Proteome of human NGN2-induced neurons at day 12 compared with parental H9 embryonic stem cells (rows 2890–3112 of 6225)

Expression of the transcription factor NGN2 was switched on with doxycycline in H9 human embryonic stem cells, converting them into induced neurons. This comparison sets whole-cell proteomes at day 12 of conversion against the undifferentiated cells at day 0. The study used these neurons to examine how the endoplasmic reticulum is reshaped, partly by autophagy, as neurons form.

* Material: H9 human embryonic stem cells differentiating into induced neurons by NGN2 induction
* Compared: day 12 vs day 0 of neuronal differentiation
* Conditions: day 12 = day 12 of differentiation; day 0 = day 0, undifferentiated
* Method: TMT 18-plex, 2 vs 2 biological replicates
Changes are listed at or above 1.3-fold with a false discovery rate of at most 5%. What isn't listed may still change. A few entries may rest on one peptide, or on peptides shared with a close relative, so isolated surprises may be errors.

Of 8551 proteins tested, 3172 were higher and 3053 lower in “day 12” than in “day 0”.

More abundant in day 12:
* FSCN1 – Fascin	2.3×, q=1e-06
* PYROXD2 – Pyridine nucleotide-disulfide oxidoreductase domain-containing protein 2	2.3×, q=1e-05
* SEC22B – Vesicle-trafficking protein SEC22b	2.3×, q=9e-05
* RAD23A – UV excision repair protein RAD23 homolog A	2.3×, q=9e-06
* DNAJB2 – DnaJ homolog subfamily B member 2	2.3×, q=5e-05
* EFCAB2 – Dynein regulatory complex protein 8	2.3×, q=0.001
* PCDHB2 – Protocadherin beta-2	2.3×, q=3e-05
* KLF12 – Krueppel-like factor 12	2.3×, q=0.0001
* LSM7 – U6 snRNA-associated Sm-like protein LSm7	2.3×, q=3e-05
* DNAJC5 – DnaJ homolog subfamily C member 5	2.3×, q=4e-06
* ARL3 – ADP-ribosylation factor-like protein 3	2.3×, q=6e-07
* TOM1 – Target of Myb1 membrane trafficking protein	2.3×, q=9e-07
* KIF19 – Kinesin-like protein KIF19	2.3×, q=0.0004
* NDUFV3 – NADH dehydrogenase [ubiquinone] flavoprotein 3, mitochondrial	2.3×, q=2e-05
* RAB30 – Ras-related protein Rab-30	2.3×, q=7e-07
* SYNRG – Synergin gamma	2.3×, q=8e-07
* ARL6IP5 – PRA1 family protein 3	2.3×, q=4e-06
* VANGL2 – Vang-like protein 2	2.3×, q=4e-07
* RFXANK – DNA-binding protein RFXANK	2.3×, q=3e-06
* PCYOX1 – Prenylcysteine oxidase 1	2.3×, q=1e-05
* PIK3CA – Phosphatidylinositol 4,5-bisphosphate 3-kinase catalytic subunit alpha isoform	2.3×, q=4e-07
* BCL2L2 – Bcl-2-like protein 2	2.3×, q=2e-06
* UNC13B – Protein unc-13 homolog B	2.3×, q=1e-06
* CCDC149 – Coiled-coil domain-containing protein 149	2.3×, q=1e-05
* PACS1 – Phosphofurin acidic cluster sorting protein 1	2.3×, q=7e-07
* SLC39A11 – Zinc transporter ZIP11	2.3×, q=0.0002
* KIFAP3 – Kinesin-associated protein 3	2.3×, q=3e-06
* GSTK1 – Glutathione S-transferase kappa 1	2.3×, q=2e-06
* NLGN1 – Neuroligin-1	2.3×, q=4e-05
* PCDHB10 – Protocadherin beta-10	2.3×, q=5e-06
* CDKN1C – Cyclin-dependent kinase inhibitor 1C	2.3×, q=0.0002
* COLGALT1 – Procollagen galactosyltransferase 1	2.3×, q=1e-06
* PRKACA – cAMP-dependent protein kinase catalytic subunit alpha	2.3×, q=5e-07
* SPNS1 – Protein spinster homolog 1	2.3×, q=0.0002
* PIN1 – Peptidyl-prolyl cis-trans isomerase NIMA-interacting 1	2.3×, q=5e-07
* RBSN – Rabenosyn-5	2.3×, q=2e-06
* MON1B – Vacuolar fusion protein MON1 homolog B	2.3×, q=5e-06
* BRMS1L – Breast cancer metastasis-suppressor 1-like protein	2.3×, q=7e-07
* PRKAA1 – 5'-AMP-activated protein kinase catalytic subunit alpha-1	2.3×, q=5e-07
* SCML1 – Sex comb on midleg-like protein 1	2.3×, q=9e-05
* GGPS1 – Geranylgeranyl pyrophosphate synthase	2.3×, q=5e-06
* MPP2 – MAGUK p55 subfamily member 2	2.3×, q=5e-07
* MAPK7 – Mitogen-activated protein kinase 7	2.3×, q=1e-06
* ATP6V0D1 – V-type proton ATPase subunit d 1	2.3×, q=5e-07
* HACE1 – E3 ubiquitin-protein ligase HACE1	2.3×, q=6e-06
* PGBD5 – PiggyBac transposable element-derived protein 5	2.3×, q=6e-06
* PFDN4 – Prefoldin subunit 4	2.3×, q=0.0002
* ATF6B – Cyclic AMP-dependent transcription factor ATF-6 beta	2.3×, q=5e-05
* MCC – Colorectal mutant cancer protein	2.3×, q=8e-07
* DMAC2L – ATP synthase subunit s, mitochondrial	2.3×, q=9e-07
* IFT27 – Intraflagellar transport protein 27 homolog	2.3×, q=2e-06
* GANC – Neutral alpha-glucosidase C	2.3×, q=3e-06
* BCDIN3D – RNA 5'-monophosphate methyltransferase	2.3×, q=1e-05
* CYRIA – CYFIP-related Rac1 interactor A	2.3×, q=2e-06
* LAMA5 – Laminin subunit alpha-5	2.3×, q=6e-07
* KMT2E – Inactive histone-lysine N-methyltransferase 2E	2.3×, q=2e-05
* EDIL3 – EGF-like repeat and discoidin I-like domain-containing protein 3	2.3×, q=6e-07
* BORCS5 – BLOC-1-related complex subunit 5	2.3×, q=2e-06
* SPG21 – Maspardin	2.3×, q=2e-06
* SKP1 – S-phase kinase-associated protein 1	2.3×, q=5e-06
* UFM1 – Ubiquitin-fold modifier 1	2.3×, q=1e-06
* GPSM2 – G-protein-signaling modulator 2	2.3×, q=2e-05
* PANK4 – 4'-phosphopantetheine phosphatase	2.3×, q=6e-06
* ZMIZ1 – Zinc finger MIZ domain-containing protein 1	2.2×, q=1e-06
* PPP3CB – Serine/threonine-protein phosphatase 2B catalytic subunit beta isoform	2.2×, q=3e-05
* ELFN1 – Protein ELFN1	2.2×, q=6e-07
* COMMD5 – COMM domain-containing protein 5	2.2×, q=9e-07
* NDUFA12 – NADH dehydrogenase [ubiquinone] 1 alpha subcomplex subunit 12	2.2×, q=1e-06
* SZT2 – KICSTOR complex protein SZT2	2.2×, q=4e-05
* SARS1 – Serine--tRNA ligase, cytoplasmic	2.2×, q=6e-07
* WDR48 – WD repeat-containing protein 48	2.2×, q=0.0001
* SHISA2 – Protein shisa-2 homolog	2.2×, q=6e-06
* NRAS – GTPase NRas	2.2×, q=9e-05
* RALGAPA1 – Ral GTPase-activating protein subunit alpha-1	2.2×, q=7e-07
* SP3 – Transcription factor Sp3	2.2×, q=3e-05
* HNRNPUL2 – Heterogeneous nuclear ribonucleoprotein U-like protein 2	2.2×, q=1e-06
* GLRX – Glutaredoxin-1	2.2×, q=9e-06
* SEMA6C – Semaphorin-6C	2.2×, q=3e-05
* APAF1 – Apoptotic protease-activating factor 1	2.2×, q=6e-07
* TEX264 – Testis-expressed protein 264	2.2×, q=2e-06
* PSEN1 – Presenilin-1	2.2×, q=4e-05
* NAGA – Alpha-N-acetylgalactosaminidase	2.2×, q=7e-07
* FAM118A – Protein FAM118A	2.2×, q=4e-06
* NFATC3 – Nuclear factor of activated T-cells, cytoplasmic 3	2.2×, q=7e-06
* CCT6B – T-complex protein 1 subunit zeta-2	2.2×, q=8e-06
* SLFN5 – Schlafen family member 5	2.2×, q=2e-05
* BCAS3 – BCAS3 microtubule associated cell migration factor	2.2×, q=2e-06
* POMGNT2 – Protein O-linked-mannose beta-1,4-N-acetylglucosaminyltransferase 2	2.2×, q=8e-06
* NKTR – NK-tumor recognition protein	2.2×, q=0.0005
* RAB3D – Ras-related protein Rab-3D	2.2×, q=5e-06
* ARHGEF7 – Isoform of Q14155, Rho guanine nucleotide exchange factor 7	2.2×, q=5e-07
* DES – Desmin	2.2×, q=1e-05
* SLC41A3 – Solute carrier family 41 member 3	2.2×, q=9e-05
* TMEM192 – Transmembrane protein 192	2.2×, q=2e-06
* MIPOL1 – Mirror-image polydactyly gene 1 protein	2.2×, q=1e-05
* EEIG2 – EEIG family member 2	2.2×, q=0.0003
* DBNL – Drebrin-like protein	2.2×, q=2e-06
* SLC25A11 – Mitochondrial 2-oxoglutarate/malate carrier protein	2.2×, q=7e-07
* BORCS6 – BLOC-1-related complex subunit 6	2.2×, q=3e-05
* PEX5L – PEX5-related protein	2.2×, q=4e-06
* SLC25A13 – Electrogenic aspartate/glutamate antiporter SLC25A13, mitochondrial	2.2×, q=5e-07
* VPS50 – Syndetin	2.2×, q=1e-06
* SEPTIN11 – Septin-11	2.2×, q=5e-07
* ATOX1 – Copper transport protein ATOX1	2.2×, q=8e-05
* RAB40C – Ras-related protein Rab-40C	2.2×, q=7e-06
* REEP3 – Receptor expression-enhancing protein 3	2.2×, q=7e-07
* PRDX1 – Peroxiredoxin-1	2.2×, q=6e-07
* VPS11 – Vacuolar protein sorting-associated protein 11 homolog	2.2×, q=9e-07
* ARRB2 – Beta-arrestin-2	2.2×, q=9e-07
* TMEM179 – Transmembrane protein 179	2.2×, q=7e-05
* AKR1B1 – Aldo-keto reductase family 1 member B1	2.2×, q=8e-07
* WDR13 – WD repeat-containing protein 13	2.2×, q=7e-07

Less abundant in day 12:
* ZNF620 – Zinc finger protein 620	2.2×, q=7e-06
* NOL12 – Nucleolar protein 12	2.2×, q=1e-06
* FAM199X – Protein FAM199X	2.2×, q=9e-05
* WDR53 – WD repeat-containing protein 53	2.2×, q=9e-05
* DPH6 – Diphthine--ammonia ligase	2.2×, q=5e-06
* CENPS – Centromere protein S	2.2×, q=0.0003
* U2SURP – U2 snRNP-associated SURP motif-containing protein	2.1×, q=1e-06
* KIN – DNA/RNA-binding protein KIN17	2.1×, q=6e-07
* TIMM10B – Mitochondrial import inner membrane translocase subunit Tim10 B	2.1×, q=0.0006
* NAA15 – N-alpha-acetyltransferase 15, NatA auxiliary subunit	2.1×, q=2e-06
* UNG – Uracil-DNA glycosylase	2.1×, q=2e-06
* EIF1AX – Eukaryotic translation initiation factor 1A, X-chromosomal	2.1×, q=4e-06
* NUP133 – Nuclear pore complex protein Nup133	2.1×, q=4e-06
* RRP1B – Ribosomal RNA processing protein 1 homolog B	2.1×, q=1e-06
* GINS2 – DNA replication complex GINS protein PSF2	2.1×, q=8e-06
* MTO1 – 5-taurinomethyluridine-[tRNA] synthase subunit MTO1, mitochondrial	2.1×, q=5e-06
* CNNM3 – Metal transporter CNNM3	2.1×, q=2e-05
* SRSF11 – Serine/arginine-rich splicing factor 11	2.1×, q=9e-06
* RBM38 – RNA-binding protein 38	2.1×, q=1e-05
* SIRT5 – NAD-dependent protein deacylase sirtuin-5, mitochondrial	2.1×, q=6e-06
* TM9SF2 – Transmembrane 9 superfamily member 2	2.1×, q=7e-07
* CLIC1 – Chloride intracellular channel protein 1	2.1×, q=5e-06
* FASTKD5 – FAST kinase domain-containing protein 5, mitochondrial	2.1×, q=1e-06
* RPAP2 – Putative RNA polymerase II subunit B1 CTD phosphatase RPAP2	2.1×, q=7e-07
* EIF5A – Eukaryotic translation initiation factor 5A-1	2.1×, q=1e-05
* ELAC2 – Zinc phosphodiesterase ELAC protein 2	2.1×, q=3e-06
* MCM9 – DNA helicase MCM9	2.1×, q=2e-05
* PDLIM5 – PDZ and LIM domain protein 5	2.1×, q=1e-06
* LDLR – Low-density lipoprotein receptor	2.1×, q=0.0005
* HDDC3 – Guanosine-3',5'-bis(diphosphate) 3'-pyrophosphohydrolase MESH1	2.1×, q=3e-06
* ARL2 – ADP-ribosylation factor-like protein 2	2.1×, q=3e-06
* AFF4 – AF4/FMR2 family member 4	2.1×, q=1e-05
* NUP160 – Nuclear pore complex protein Nup160	2.1×, q=2e-05
* SMS – Spermine synthase	2.1×, q=1e-06
* TOMM20 – Mitochondrial import receptor subunit TOM20 homolog	2.1×, q=2e-05
* TTC1 – Tetratricopeptide repeat protein 1	2.1×, q=4e-06
* TAF1C – TATA box-binding protein-associated factor RNA polymerase I subunit C	2.1×, q=1e-06
* ADAT3 – Probable inactive tRNA-specific adenosine deaminase-like protein 3	2.1×, q=0.01
* PDCD2 – Programmed cell death protein 2	2.1×, q=5e-05
* RPL22 – Large ribosomal subunit protein eL22	2.1×, q=1e-06
* KIF15 – Kinesin-like protein KIF15	2.1×, q=2e-06
* ACAD11 – Acyl-CoA dehydrogenase family member 11	2.1×, q=3e-06
* CDC14B – Dual specificity protein phosphatase CDC14B	2.1×, q=0.0006
* NPHP3 – Nephrocystin-3	2.1×, q=1e-06
* PHLDB2 – Pleckstrin homology-like domain family B member 2	2.1×, q=2e-06
* TXNDC5 – Thioredoxin domain-containing protein 5	2.1×, q=1e-05
* RPL18 – Large ribosomal subunit protein eL18	2.1×, q=7e-07
* VRK2 – Serine/threonine-protein kinase VRK2	2.1×, q=1e-06
* EIF5 – Eukaryotic translation initiation factor 5	2.1×, q=1e-06
* ANK3 – Ankyrin-3	2.1×, q=1e-06
* ITGA3 – Integrin alpha-3	2.1×, q=0.0001
* PTPN13 – Tyrosine-protein phosphatase non-receptor type 13	2.1×, q=1e-06
* CHRAC1 – Chromatin accessibility complex protein 1	2.1×, q=3e-06
* ZNF462 – Zinc finger protein 462	2.1×, q=4e-06
* SNAPC1 – snRNA-activating protein complex subunit 1	2.1×, q=9e-06
* FOXM1 – Forkhead box protein M1	2.1×, q=3e-05
* SYN3 – Synapsin-3	2.1×, q=7e-05
* CDK2AP1 – Cyclin-dependent kinase 2-associated protein 1	2.1×, q=0.0001
* YJU2 – Splicing factor YJU2	2.1×, q=6e-06
* RRM1 – Ribonucleoside-diphosphate reductase large subunit	2.1×, q=2e-06
* RPL28 – Large ribosomal subunit protein eL28	2.1×, q=4e-06
* DDX56 – Probable ATP-dependent RNA helicase DDX56	2.1×, q=9e-06
* FDFT1 – Squalene synthase	2.1×, q=8e-07
* DSCC1 – Sister chromatid cohesion protein DCC1	2.1×, q=1e-06
* DDX20 – Probable ATP-dependent RNA helicase DDX20	2.1×, q=2e-06
* KRR1 – KRR1 small subunit processome component homolog	2.1×, q=2e-06
* XIAP – E3 ubiquitin-protein ligase XIAP	2.1×, q=2e-06
* SUPT16H – FACT complex subunit SPT16	2.1×, q=9e-07
* COL1A1 – Collagen alpha-1(I) chain	2.1×, q=4e-06
* LARGE1 – Xylosyl- and glucuronyltransferase LARGE1	2.1×, q=1e-05
* CCNA2 – Cyclin-A2	2.1×, q=4e-06
* NUDT22 – Uridine diphosphate glucose pyrophosphatase NUDT22	2.1×, q=6e-05
* ERF – ETS domain-containing transcription factor ERF	2.1×, q=2e-05
* STX6 – Syntaxin-6	2.1×, q=2e-06
* FAHD2A – Oxaloacetate tautomerase FAHD2A, mitochondrial	2.1×, q=3e-06
* RPS10 – Small ribosomal subunit protein eS10	2.1×, q=1e-06
* RPL31 – Large ribosomal subunit protein eL31	2.1×, q=1e-06
* NOP58 – Nucleolar protein 58	2.1×, q=2e-06
* RPS17 – Small ribosomal subunit protein eS17	2.1×, q=1e-06
* DNAJB12 – DnaJ homolog subfamily B member 12	2.1×, q=2e-06
* A0A0B4J2A0 – readthrough, FGGY_N domain-containing protein	2.1×, q=9e-07
* AHCYL1 – S-adenosylhomocysteine hydrolase-like protein 1	2.1×, q=3e-06
* LSM1 – U6 snRNA-associated Sm-like protein LSm1	2.1×, q=2e-05
* NR2C2AP – Nuclear receptor 2C2-associated protein	2.1×, q=5e-05
* TMEM183BP – Putative transmembrane protein 183BP	2.1×, q=2e-05
* GALNT10 – Polypeptide N-acetylgalactosaminyltransferase 10	2.1×, q=7e-05
* PRPS2 – Ribose-phosphate pyrophosphokinase 2	2.1×, q=4e-06
* ICA1 – Islet cell autoantigen 1	2.1×, q=3e-06
* ENTPD7 – Ectonucleoside triphosphate diphosphohydrolase 7	2.1×, q=0.0001
* ROR1 – Inactive tyrosine-protein kinase transmembrane receptor ROR1	2.1×, q=2e-06
* KLHL13 – Kelch-like protein 13	2.1×, q=2e-05
* ITGB4 – Integrin beta-4	2.1×, q=8e-05
* BAZ2A – Bromodomain adjacent to zinc finger domain protein 2A	2.1×, q=6e-06
* YARS2 – Tyrosine--tRNA ligase, mitochondrial	2.1×, q=1e-06
* ZNF507 – Zinc finger protein 507	2.1×, q=2e-05
* ZMYM3 – Zinc finger MYM-type protein 3	2.1×, q=1e-06
* EIF3I – Eukaryotic translation initiation factor 3 subunit I	2.1×, q=4e-05
* MTG2 – Mitochondrial ribosome-associated GTPase 2	2.1×, q=2e-05
* RBMS1 – RNA-binding motif, single-stranded-interacting protein 1	2.1×, q=4e-06
* BSG – Basigin	2.1×, q=2e-06
* OTUD6B – Deubiquitinase OTUD6B	2.1×, q=1e-06
* EXOSC5 – Exosome complex component RRP46	2.1×, q=0.003
* METTL21A – Protein N-lysine methyltransferase METTL21A	2×, q=0.0002
* VRK3 – Serine/threonine-protein kinase VRK3	2×, q=8e-06
* RPL10A – Large ribosomal subunit protein uL1	2×, q=1e-06
* DENND11 – DENN domain-containing protein 11	2×, q=3e-05
* RPL30 – Large ribosomal subunit protein eL30	2×, q=3e-06
* JADE3 – Protein Jade-3	2×, q=4e-05
* METAP2 – Methionine aminopeptidase 2	2×, q=1e-06
* EIF3F – Eukaryotic translation initiation factor 3 subunit F	2×, q=1e-06
* GEMIN5 – Gem-associated protein 5	2×, q=9e-07